**LOC103638381, Formate dehydrogenase, mitochondrial, Zea mays**

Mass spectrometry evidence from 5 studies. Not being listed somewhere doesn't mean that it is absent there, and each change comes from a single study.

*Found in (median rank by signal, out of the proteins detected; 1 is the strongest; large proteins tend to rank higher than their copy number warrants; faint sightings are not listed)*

• root | rank 410 of 2200 (3 studies, 270 to 460)
• leaf | rank 730 of 1500 (1 study)

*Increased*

• leaves of popcorn maize seedlings of the osmotic-tolerant inbred line 1824-2; PEG osmotic stress vs control in tolerant line: 2.6-fold (n=3)
• leaves of popcorn maize seedlings of the osmotic-sensitive inbred line 1877-3; PEG osmotic stress vs control in sensitive line: 3.2-fold (n=3)

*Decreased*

• roots of popcorn inbred line P2 (high nitrogen use efficiency) at V6 stage; low nitrogen (10% N) vs high nitrogen (100% N): 6.3-fold (n=3)
• roots of popcorn inbred line L80 (low nitrogen use efficiency) at V6 stage; low nitrogen (10% N) vs high nitrogen (100% N): 4.8-fold (n=3)

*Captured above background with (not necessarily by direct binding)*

• streptavidin pull-downs from shoot apices of maize plants treated with biotin vs streptavidin pull-downs from shoot apices of maize non-transgenic plants treated with biotin; FEA3-TurboID pull-down vs non-transgenic pull-down: 2.1-fold (n=3)